# RACGAP1 (Rac GTPase activating protein 1) in Chlorocebus sabaeus

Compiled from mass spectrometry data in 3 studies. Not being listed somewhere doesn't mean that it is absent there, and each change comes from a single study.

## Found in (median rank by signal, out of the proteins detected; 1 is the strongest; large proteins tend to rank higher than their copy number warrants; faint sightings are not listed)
- COS-7 cells; #1600 of 7900 (1 study)
- Vero E6 cells; #3300 of 5100 (2 studies, 2600 to 4000)
- Vero E6 cells (Chlorocebus sabaeus with Severe acute respiratory syndrome coronavirus 2); #3300 of 5200 (2 studies, 2600 to 4100)